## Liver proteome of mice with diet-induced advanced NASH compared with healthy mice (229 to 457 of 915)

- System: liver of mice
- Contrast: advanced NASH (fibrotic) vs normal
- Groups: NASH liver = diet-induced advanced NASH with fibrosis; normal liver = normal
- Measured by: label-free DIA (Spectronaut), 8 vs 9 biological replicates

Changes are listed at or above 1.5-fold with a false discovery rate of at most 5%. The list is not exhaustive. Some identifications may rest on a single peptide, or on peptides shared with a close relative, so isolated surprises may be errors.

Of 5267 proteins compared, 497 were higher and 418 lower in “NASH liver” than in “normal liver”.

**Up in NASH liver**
Gene name	Description	Fold	Consistent replicates
Vcam1	Vascular cell adhesion protein 1	2.5x	8/8
Ifit1	Antiviral innate immune response effector IFIT1	2.5x	8/8
Anxa3	Annexin A3	2.5x	8/8
Pck2	Phosphoenolpyruvate carboxykinase [GTP], mitochondrial	2.5x	8/8
Mpo	Myeloperoxidase	2.5x	8/8
Mt1	Metallothionein-1	2.5x	8/8
Tf	Serotransferrin	2.5x	8/8
Lpcat2	Lysophosphatidylcholine acyltransferase 2	2.5x	8/8
Iqgap1	Ras GTPase-activating-like protein IQGAP1	2.5x	8/8
Pyhin1	Pyrin and HIN domain-containing protein 1	2.5x	8/8
Letm1	Mitochondrial proton/calcium exchanger protein	2.5x	7/8
Npm3	Nucleoplasmin-3	2.5x	8/8
Aif1	Allograft inflammatory factor 1	2.5x	8/8
Mlkl	Mixed lineage kinase domain-like protein	2.5x	8/8
Pdcl3	Phosducin-like protein 3	2.5x	8/8
Grk2	Beta-adrenergic receptor kinase 1	2.4x	8/8
Unc93b1	Protein unc-93 homolog B1	2.4x	7/7
Ly6e	Lymphocyte antigen 6E	2.4x	7/7
Cyrib	CYFIP-related Rac1 interactor B	2.4x	8/8
Tbc1d1	TBC1 domain family member 1	2.4x	8/8
Cotl1	Coactosin-like protein	2.4x	8/8
Hpx	Hemopexin	2.4x	8/8
Itih4	Inter alpha-trypsin inhibitor, heavy chain 4	2.4x	8/8
Slfn5	Schlafen family member 5	2.4x	8/8
Lims1	LIM and senescent cell antigen-like-containing domain protein 1	2.4x	8/8
Clca3a1	Calcium-activated chloride channel regulator 3A-1	2.4x	8/8
Wdr44	WD repeat-containing protein 44	2.4x	8/8
Csrp2	Cysteine and glycine-rich protein 2	2.4x	8/8
Dpy30	Protein dpy-30 homolog	2.4x	8/8
Camk2d	Calcium/calmodulin-dependent protein kinase type II subunit delta	2.4x	8/8
Mt2	Metallothionein-2	2.4x	7/7
Cfb	Complement factor B	2.4x	8/8
Fgb	Fibrinogen beta chain	2.3x	8/8
Zc3h4	Zinc finger CCCH domain-containing protein 4	2.3x	8/8
Crip1	Cysteine-rich protein 1	2.3x	8/8
Slc44a3	Choline transporter-like protein 3	2.3x	8/8
Fnip2	Folliculin-interacting protein 2	2.3x	6/6
Ints9	Integrator complex subunit 9	2.3x	7/8
Fgg	Fibrinogen gamma chain	2.3x	8/8
Psmg3	Proteasome assembly chaperone 3	2.3x	8/8
Il16	Pro-interleukin-16	2.3x	8/8
Abr	Active breakpoint cluster region-related protein	2.3x	6/6
Lgals1	Galectin-1	2.3x	8/8
Cldn2	Claudin-2	2.3x	8/8
Ano6	Anoctamin-6	2.3x	8/8
Nucb2	Nucleobindin-2	2.3x	8/8
Emilin1	EMILIN-1	2.3x	8/8
Hmgb2	High mobility group protein B2	2.3x	8/8
Sh3bgrl3	SH3 domain-binding glutamic acid-rich-like protein 3	2.3x	8/8
Pea15	Astrocytic phosphoprotein PEA-15	2.3x	8/8
Anxa1	Annexin A1	2.3x	8/8
Itga8	Integrin alpha-8	2.2x	8/8
Fabp7	Fatty acid-binding protein, brain	2.2x	8/8
Ccdc90b	Coiled-coil domain-containing protein 90B, mitochondrial	2.2x	6/8
Pxdn	Peroxidasin homolog	2.2x	8/8
Ptma	Prothymosin alpha	2.2x	8/8
Cybb	NADPH oxidase 2	2.2x	8/8
P4ha1	Prolyl 4-hydroxylase subunit alpha-1	2.2x	8/8
Ighg2b	Immunoglobulin heavy constant gamma 2B	2.2x	8/8
Tmem176b	Transmembrane protein 176B	2.2x	8/8
Pycard	Apoptosis-associated speck-like protein containing a CARD	2.2x	8/8
Clu	Clusterin	2.2x	8/8
Camk1	Calcium/calmodulin-dependent protein kinase type 1	2.2x	8/8
Myof	Myoferlin	2.2x	8/8
Iws1	Protein IWS1 homolog	2.2x	8/8
Tgm2	Protein-glutamine gamma-glutamyltransferase 2	2.2x	8/8
Tmem43	Transmembrane protein 43	2.2x	8/8
Atp5if1	ATPase inhibitor, mitochondrial	2.2x	8/8
Ckb	Creatine kinase B-type	2.1x	8/8
Gltp	Glycolipid transfer protein	2.1x	7/7
Csf1r	Macrophage colony-stimulating factor 1 receptor	2.1x	8/8
Ctss	Cathepsin S	2.1x	8/8
Plek	Pleckstrin	2.1x	8/8
Palm	Paralemmin-1	2.1x	8/8
Qsox1	Sulfhydryl oxidase 1	2.1x	8/8
Slc39a4	Zinc transporter ZIP4	2.1x	7/8
Itgb2	Integrin beta-2	2.1x	8/8
C2	Complement C2	2.1x	8/8
Cobl	Protein cordon-bleu	2.1x	5/5
Glipr2	Golgi-associated plant pathogenesis-related protein 1	2.1x	8/8
Abhd4	(Lyso)-N-acylphosphatidylethanolamine lipase	2.1x	8/8
Ctps1	CTP synthase 1	2.1x	8/8
Fga	Fibrinogen alpha chain	2.1x	8/8
Stn1	CST complex subunit STN1	2.1x	8/8
Celf2	CUGBP Elav-like family member 2	2.1x	8/8
Sqstm1	Sequestosome-1	2.1x	8/8
Agrn	Agrin	2.1x	8/8
Fn1	Fibronectin	2.1x	8/8
Mrpl57	Large ribosomal subunit protein mL63	2.1x	6/6
Tpd52	Tumor protein D52	2.1x	8/8
Gsn	Gelsolin	2x	8/8
Rab11fip1	Rab11 family-interacting protein 1	2x	7/8
Marcksl1	MARCKS-related protein	2x	8/8
Gstm2	Glutathione S-transferase Mu 2	2x	7/8
Fabp2	Fatty acid-binding protein, intestinal	2x	8/8
Ckap4	Cytoskeleton-associated protein 4	2x	8/8
Flna	Filamin-A	2x	8/8
Zyx	Zyxin	2x	8/8
Stat1	Signal transducer and activator of transcription 1	2x	8/8
Serpinf1	Pigment epithelium-derived factor	2x	8/8
Wac	WW domain-containing adapter protein with coiled-coil	2x	8/8
Dynlt1	Dynein light chain Tctex-type 1	2x	7/7
Rilp	Rab-interacting lysosomal protein	2x	8/8
Slc25a24	Mitochondrial adenyl nucleotide antiporter SLC25A24	2x	8/8
Pml	Protein PML	2x	8/8
Rab8b	Ras-related protein Rab-8B	2x	8/8
Map3k20	Mitogen-activated protein kinase kinase kinase 20	2x	8/8
Cnrip1	CB1 cannabinoid receptor-interacting protein 1	2x	8/8
Nagk	N-acetyl-D-glucosamine kinase	2x	8/8
Abcg8	ATP-binding cassette sub-family G member 8	2x	8/8
Ahsg	Alpha-2-HS-glycoprotein	2x	7/8
Ncf1	Neutrophil cytosol factor 1	1.9x	6/6
Kng1	Kininogen-1	1.9x	8/8
Tpm4	Tropomyosin alpha-4 chain	1.9x	8/8

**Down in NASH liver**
Gene	Name	Fold	Consistent replicates
Ces2c	Acylcarnitine hydrolase	2.2x	8/8
Gchfr	GTP cyclohydrolase 1 feedback regulatory protein	2.2x	8/8
Ndufb1	NADH dehydrogenase [ubiquinone] 1 beta subcomplex subunit 1	2.2x	8/8
Pla2g15	Lysosomal phospholipase A and acyltransferase	2.2x	8/8
Acmsd	2-amino-3-carboxymuconate-6-semialdehyde decarboxylase	2.1x	7/8
Rnd3	Rho-related GTP-binding protein RhoE	2.1x	8/8
Btd	Biotinidase	2.1x	8/8
Tat	Tyrosine aminotransferase	2.1x	7/8
Cyp2b10	Cytochrome P450 2B10	2.1x	7/8
Nnmt	Nicotinamide N-methyltransferase	2.1x	7/8
Ugt2b17	UDP-glucuronosyltransferase 2B17	2.1x	8/8
Siae	Sialate O-acetylesterase	2.1x	8/8
Unc13d	Protein unc-13 homolog D	2.1x	7/7
Prodh2	Hydroxyproline dehydrogenase	2.1x	8/8
Rfc1	Replication factor C subunit 1	2.1x	8/8
Tuba8	Tubulin alpha-8 chain	2.1x	8/8
Asl	Argininosuccinate lyase	2.1x	8/8
Agxt	Alanine--glyoxylate aminotransferase	2.1x	7/8
Gldc	Glycine dehydrogenase (decarboxylating), mitochondrial	2.1x	8/8
Otc	Ornithine transcarbamylase, mitochondrial	2.1x	8/8
Kdelr2	ER lumen protein-retaining receptor 2	2.1x	8/8
Septin1	Septin-1	2.1x	8/8
Adra1b	Alpha-1B adrenergic receptor	2.1x	5/5
Tmem256	Transmembrane protein 256	2.1x	8/8
Ass1	Argininosuccinate synthase	2.1x	7/8
Kif3b	Kinesin-like protein KIF3B	2.1x	8/8
Slc38a4	Sodium-coupled neutral amino acid transporter 4	2x	7/8
Sdhd	Succinate dehydrogenase [ubiquinone] cytochrome b small subunit, mitochondrial	2x	8/8
Ctsf	Cathepsin F	2x	8/8
Slc17a2	Sodium-dependent phosphate transport protein 3	2x	8/8
Ndufaf7	Protein arginine methyltransferase NDUFAF7, mitochondrial	2x	8/8
Acss2	Acetyl-coenzyme A synthetase, cytoplasmic	2x	8/8
Hacl1	2-hydroxyacyl-CoA lyase 1	2x	8/8
Ido2	Indoleamine 2,3-dioxygenase 2	2x	8/8
Mtrfr	Mitochondrial translation release factor in rescue	2x	8/8
Slc47a1	Multidrug and toxin extrusion protein 1	2x	6/6
Slc29a1	Equilibrative nucleoside transporter 1	2x	8/8
Pank4	4'-phosphopantetheine phosphatase	2x	8/8
Dmgdh	Dimethylglycine dehydrogenase, mitochondrial	2x	8/8
Tmem97	Sigma intracellular receptor 2	2x	8/8
Ugt3a2	UDP-glucuronosyltransferase 3A2	2x	8/8
Slc6a12	Sodium- and chloride-dependent betaine transporter	2x	8/8
Slc25a47	Solute carrier family 25 member 47	2x	6/6
Chil3	Chitinase-like protein 3	2x	8/8
Ppp6r2	Serine/threonine-protein phosphatase 6 regulatory subunit 2	2x	7/8
Abcb10	ATP-binding cassette sub-family B member 10, mitochondrial	2x	8/8
Rtn1	Reticulon-1	2x	8/8
Manba	Beta-mannosidase	2x	8/8
Ca5a	Carbonic anhydrase 5A, mitochondrial	2x	8/8
Homer2	Homer protein homolog 2	2x	7/7
Ugt2a3	UDP-glucuronosyltransferase 2A3	2x	8/8
Pex26	Peroxisome assembly protein 26	2x	8/8
Nat8	N-acetyltransferase 8	2x	8/8
Sardh	Sarcosine dehydrogenase, mitochondrial	2x	8/8
Fam234a	Protein FAM234A	2x	8/8
Cyp4v2	Cytochrome P450 4V2	2x	8/8
Aass	Alpha-aminoadipic semialdehyde synthase, mitochondrial	1.9x	8/8
Col2a1	Collagen alpha-1(II) chain	1.9x	8/8
Vmp1	Vacuole membrane protein 1	1.9x	8/8
St3gal5	Lactosylceramide alpha-2,3-sialyltransferase	1.9x	8/8
Tmem254	Transmembrane protein 254	1.9x	8/8
Hmgcs1	Hydroxymethylglutaryl-CoA synthase, cytoplasmic	1.9x	8/8
Hectd1	E3 ubiquitin-protein ligase HECTD1	1.9x	8/8
Asgr1	Asialoglycoprotein receptor 1	1.9x	8/8
Tmem14c	Transmembrane protein 14C	1.9x	8/8
Amy1	Alpha-amylase 1	1.9x	8/8
Ca3	Carbonic anhydrase 3	1.9x	8/8
Slc7a2	Cationic amino acid transporter 2	1.9x	7/8
Aldh1l1	Cytosolic 10-formyltetrahydrofolate dehydrogenase	1.9x	8/8
Tdo2	Tryptophan 2,3-dioxygenase	1.9x	8/8
Trmt1	tRNA (guanine(26)-N(2))-dimethyltransferase	1.9x	7/8
Nat8f3	N-acetyltransferase family 8 member 3	1.9x	8/8
Slc16a10	Monocarboxylate transporter 10	1.9x	8/8
Cox7a2	Cytochrome c oxidase subunit 7A2, mitochondrial	1.9x	8/8
Pmvk	Phosphomevalonate kinase	1.9x	8/8
Acsm5	Acyl-coenzyme A synthetase ACSM5, mitochondrial	1.9x	8/8
Mtfp1	Mitochondrial fission process protein 1	1.9x	8/8
Coq5	2-methoxy-6-polyprenyl-1,4-benzoquinol methylase, mitochondrial	1.9x	8/8
Lpin2	Phosphatidate phosphatase LPIN2	1.9x	8/8
Luc7l	Putative RNA-binding protein Luc7-like 1	1.9x	7/8
mt-Nd2	NADH-ubiquinone oxidoreductase chain 2	1.9x	8/8
Tubb6	Tubulin beta-6 chain	1.9x	7/8
Syne1	Nesprin-1	1.9x	7/8
Rida	2-iminobutanoate/2-iminopropanoate deaminase	1.9x	8/8
Plxna4	Plexin-A4	1.9x	8/8
Aldh7a1	Alpha-aminoadipic semialdehyde dehydrogenase	1.8x	8/8
Pdk4	[Pyruvate dehydrogenase (acetyl-transferring)] kinase isozyme 4, mitochondrial	1.8x	8/8
Tep1	Telomerase protein component 1	1.8x	8/8
Dbt	Lipoamide acyltransferase component of branched-chain alpha-keto acid dehydrogenase complex, mitochondrial	1.8x	8/8
Nat8f5	Probable N-acetyltransferase family 8 member 5	1.8x	8/8
Psen1	Presenilin-1	1.8x	7/8
Arsb	Arylsulfatase B	1.8x	8/8
Ndst1	Bifunctional heparan sulfate N-deacetylase/N-sulfotransferase 1	1.8x	8/8
Aldh3b1	Aldehyde dehydrogenase family 3 member B1	1.8x	8/8
Sars2	Serine--tRNA ligase, mitochondrial	1.8x	8/8
Kyat1	Kynurenine--oxoglutarate transaminase 1	1.8x	8/8
Hoga1	4-hydroxy-2-oxoglutarate aldolase, mitochondrial	1.8x	8/8
Fahd2a	Oxaloacetate tautomerase Fahd2a, mitochondrial	1.8x	8/8
Washc3	WASH complex subunit 3	1.8x	8/8
Abcc2	ATP-binding cassette sub-family C member 2	1.8x	8/8
Prcp	Lysosomal Pro-X carboxypeptidase	1.8x	8/8
Ndufa4	Cytochrome c oxidase subunit NDUFA4	1.8x	8/8
Ethe1	Persulfide dioxygenase ETHE1, mitochondrial	1.8x	8/8
Ces2e	Pyrethroid hydrolase Ces2e	1.8x	8/8
Slc25a15	Mitochondrial ornithine transporter 1	1.8x	8/8
Slc25a23	Mitochondrial adenyl nucleotide antiporter SLC25A23	1.8x	8/8
Fmc1	Protein FMC1 homolog	1.8x	8/8
Cyp2c40	Cytochrome P450 2C40	1.8x	8/8
Slc25a25	Mitochondrial adenyl nucleotide antiporter SLC25A25	1.8x	8/8
Ugt3a1	UDP-glucuronosyltransferase 3A1	1.8x	8/8
Sfn	14-3-3 protein sigma	1.8x	8/8
Aadat	Kynurenine/alpha-aminoadipate aminotransferase, mitochondrial	1.8x	8/8
Acsm1	Acyl-coenzyme A synthetase ACSM1, mitochondrial	1.8x	8/8
Cyp2d9	Cytochrome P450 2D9	1.8x	8/8
Asgr2	Asialoglycoprotein receptor 2	1.8x	8/8